**Low-density lipoprotein receptor-related protein 5 (LRP5) in Homo sapiens**

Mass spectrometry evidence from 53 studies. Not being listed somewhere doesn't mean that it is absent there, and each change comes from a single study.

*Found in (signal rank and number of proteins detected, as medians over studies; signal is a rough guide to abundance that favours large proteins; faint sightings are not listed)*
saliva  #700 of 1000 (1 study)
urinary bladder  #890 of 1600 (1 study)
pancreatic cancer cells  #2200 of 6300 (1 study)
Huh7 cells  #4600 of 10000 (2 studies, 3800 to 5300)
A549 cells (Homo sapiens with Influenza A virus)  #4400 of 8600 (1 study)
LM2 cells  #4200 of 7400 (1 study)
KBM-7 cells  #4300 of 7500 (1 study)
cultured adipocytes  #4000 of 6000 (1 study)
metastatic pancreatic ductal adenocarcinoma tumor  #4400 of 7000 (1 study)
TT cells  #4800 of 8100 (1 study)
MDA-MB-231 cells  #4500 of 7000 (3 studies, 2100 to 5600)
PSN1 cells  #5200 of 8900 (1 study)
SW620 cells  #4700 of 7200 (1 study)
NCI-H1568 cells  #4700 of 7200 (1 study)
LS1034 cells  #5000 of 7900 (1 study)
MCF7 cells  #5300 of 8600 (3 studies, 1700 to 6200)
HepG2 cells  #5400 of 8200 (1 study)
HT-29 cells  #5900 of 9400 (2 studies, 5100 to 6600)

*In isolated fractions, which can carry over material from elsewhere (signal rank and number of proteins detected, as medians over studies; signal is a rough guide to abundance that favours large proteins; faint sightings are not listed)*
HEK293T cells, lysosomes  #260 of 2600 (1 study)

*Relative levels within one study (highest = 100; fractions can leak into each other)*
autonomic ganglia cancer cell lines 100, pancreas cancer cell lines 88, upper aerodigestive tract cancer cell lines 82, liver cancer cell lines 76, down to thyroid cancer cells 28
HCC1569 cells 100, HCC1187 cells 61, SK-BR-3 cells 54, BT-549 cells 54, down to HCC70 cells 40
KARPAS-45 cells 100, COG-LL-317 cells 97, MOLT-4 cells 66, Kasumi-2 cells 65, down to HPB-ALL cells 14
NCI-H1437 cells culture medium 100, NCI-H23 cells culture medium 16, NCI-H1975 cells culture medium 15

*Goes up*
SARS-CoV-2 infection (24 h) vs uninfected, in human A549-ACE2 cells: 2.7× (n=2)
microsatellite stable colorectal cancer vs healthy colon, in newly synthesized secreted proteins in culture medium of patient-derived colon organoids: 9.6× (n=3)
STM METTL3 inhibitor vs DMSO, in cultured human cells: 1.6× (n=4)
LYSET knockout vs wild type, in lysosomes purified from human HEK293T cells: 3.7× (n=3)
10 mM FAC vs untreated, in human Huh7 hepatoma cells: 1.7× (n=4)
10 mM FAC with copper vs untreated, in human Huh7 hepatoma cells: 1.5× (n=4)
ATP6V1E1 knockdown vs non-targeting control, in lysosomes isolated by Lyso-IP from human K562 CRISPRi cells (total lysosomal extract): 1.5× (n=3)
PLXNB2 siRNA knockdown vs control siRNA, both as clusters, in human MDA-MB-231 breast cancer cells: 2.4× (n=3)
palbociclib (7 days) vs DMSO, in serum-containing medium, in human MDA-MB-231 breast cancer cells: 1.7× (n=2)
DOT1L inhibitor plus EZH2 inhibitor vs DMSO, in human OCI-Ly8 diffuse large B cell lymphoma cells: 1.6× (n=4)
10 µM TBBPS vs DMSO (4 days), in in vitro differentiated human SGBS adipocytes: 1.7× (n=4)
10 µM TBBPS vs DMSO (8 days), in in vitro differentiated human SGBS adipocytes: 1.6× (n=4)
DOT1L inhibitor plus EZH2 inhibitor vs DMSO, in human SU-DHL-6 diffuse large B cell lymphoma cells: 1.9× (n=4)
laminar shear stress vs static, in human umbilical vein endothelial cells (HUVEC) cultured under flow or static conditions: 3.3× (n=4)

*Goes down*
influenza A virus infection (18 h) vs mock, in human A549 cells: 2× (n=3)
SARS-CoV-2 infection (24 h) vs mock, in human Calu-3 cells: 1.3× (n=3)
late basophilic stage vs proerythroblast/early basophilic stage, in FACS-sorted erythroid cells from in vitro differentiation of human CD34+ hematopoietic stem and progenitor cells: 1.6× (n=4)
gefitinib-resistant HCC827/GR vs parental HCC827, in human HCC827 lung adenocarcinoma cells: quantified only in HCC827 parental (n=3)
hypoxia (1% O2, 1 week) vs normoxia (21% O2), in human HEK293 wild-type cells: 2.8× (n=3)
MERS-CoV infection (24 h) vs mock, in human Huh7 hepatoma cells: 1.3× (n=3)
replicative senescent vs proliferative, in NP-40-insoluble fraction of human IMR90 lung fibroblasts: 2× (n=4)
replicative senescent vs proliferative, both ATP-supplemented, in NP-40-insoluble fraction of human IMR90 lung fibroblasts: 1.9× (n=4)
replicative senescent vs proliferative, in NP-40-soluble fraction of human IMR90 lung fibroblasts: 2.9× (n=4)
replicative senescent vs proliferative, in total lysate of human IMR90 lung fibroblasts: 1.7× (n=4)
Inflachromene (5 days) vs untreated, in proliferative early-passage human IMR90 lung fibroblasts: 2.4× (n=3)
hydrogen peroxide (2 h, lysed 24 h later) vs untreated, in proliferative early-passage human IMR90 lung fibroblasts: 1.6× (n=3)
replicative senescence vs proliferative cells, in human IMR90 lung fibroblasts: quantified only in Proliferative (n=4)
day 2 vs day 0 of neuronal differentiation, in H9 human embryonic stem cells differentiating into induced neurons by NGN2 induction: 1.4× (n=2)
day 12 vs day 0 of neuronal differentiation, in H9 human embryonic stem cells differentiating into induced neurons by NGN2 induction: 1.5× (n=2)
palbociclib (7 days) vs DMSO, in serum-free culture medium of human MDA-MB-231 breast cancer cells: 1.4× (n=3)
WEHI-092 (10 µM, 24 h) vs DMSO, in human MDA-MB-231 breast cancer cells: 2.5× (n=5)
WEHI-092 (24 h) vs DMSO, in human MDA-MB-231 breast cancer cells: 2.5× (n=5)
IFN-γ (48 h) vs no IFN-γ, both with negative control siRNA, in human NCI-H1944 lung adenocarcinoma cells: 1.6× (n=3)
5 uM brequinar (24 h) vs DMSO, in human PaTu-8902 pancreatic cancer cells: 1.6× (n=3)
500 nM brequinar (7 days) vs DMSO, in human PaTu-8902 pancreatic cancer cells: 1.5× (n=3)
5 uM brequinar (7 days) vs DMSO, in human PaTu-8902 pancreatic cancer cells: 2× (n=3)
10 µM TBBPA vs DMSO (8 days), in in vitro differentiated human SGBS adipocytes: quantified only in DMSO 8 days (n=4)
stage T1 grade 2-3 vs stage Ta grade 1 tumours, in urothelial bladder cancer tissue from patients: 2.3× (n=6)

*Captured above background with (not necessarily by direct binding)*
3xFLAG-AMBRA1 pull-down vs 3xFLAG alone, both with pevonedistat, in anti-FLAG pull-downs from human BT-12 atypical teratoid rhabdoid tumor cells: 2.2× (n=5)
wild-type GCase pull-down vs empty vector control, in anti-FLAG pull-downs from human Flp-In T-REx HEK293 cells inducibly expressing V5-FLAG-tagged GCase or empty vector: quantified only in WT GCase (n=2)
TurboID-TMEM120A vs TurboID-NES, in streptavidin pull-downs from ER membrane fractions of human HEK293T cells treated with oleic acid: 8.4× (n=3)

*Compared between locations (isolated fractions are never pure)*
exomeres vs extracellular vesicle pellet, 2D culture, in conditioned medium of human DiFi colorectal cancer cells: 7.4× lower (n=3)
supermeres vs extracellular vesicle pellet, 2D culture, in conditioned medium of human DiFi colorectal cancer cells: quantified only in EV pellet 2D (n=3)